ZMO1541, Ferrous iron transport protein B, Zymomonas mobilis

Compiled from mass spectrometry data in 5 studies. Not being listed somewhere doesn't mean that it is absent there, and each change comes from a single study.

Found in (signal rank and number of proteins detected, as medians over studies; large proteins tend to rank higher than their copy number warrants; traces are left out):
cultured cells: no. 890 of 1500 (4 studies, 870 to 1000)

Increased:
cellobiose-adapted growth vs glucose growth, in cell pellets of Zymomonas mobilis ZM4 expressing Caulobacter crescentus glycosyl hydrolase GH3: 2x (n=3)
cellobiose-adapted growth vs glucose growth, in extracellular fraction (culture supernatant) of Zymomonas mobilis ZM4 expressing Caulobacter crescentus glycosyl hydrolase GH3: 2x (n=3)
aerobic vs anaerobic growth, rich medium, growth phase, in Zymomonas mobilis ZM4 cells grown in rich medium with glucose: 5.8x (n=3)
aerobic vs anaerobic growth, rich medium, stationary phase, in Zymomonas mobilis ZM4 cells grown in rich medium with glucose: 6.6x (n=3)
minimal vs rich medium, anaerobic, growth phase, in Zymomonas mobilis ZM4 cells grown in minimal medium with glucose vs Zymomonas mobilis ZM4 cells grown in rich medium with glucose: 2.8x (n=3)
minimal vs rich medium, anaerobic, stationary phase, in Zymomonas mobilis ZM4 cells grown in minimal medium with glucose vs Zymomonas mobilis ZM4 cells grown in rich medium with glucose: 3.5x (n=3)
ammonium-limited shift to N2 fixation (1 h) vs ammonium-replete control at 1 h, in anaerobic minimal-medium cultures of Zymomonas mobilis ZM4 grown on glucose: 1.8x (n=2)
6 h vs first sample during ammonium-limited shift to N2 fixation, in anaerobic minimal-medium cultures of Zymomonas mobilis ZM4 grown on glucose: 4.7x (n=3)
25% hydrolysate vs minimal medium, in Zymomonas mobilis ZM4 cultures grown anaerobically: 2x (n=3)
50% hydrolysate vs minimal medium, in Zymomonas mobilis ZM4 cultures grown anaerobically: 3x (n=3)
100% hydrolysate vs minimal medium, in Zymomonas mobilis ZM4 cultures grown anaerobically: 2.9x (n=3)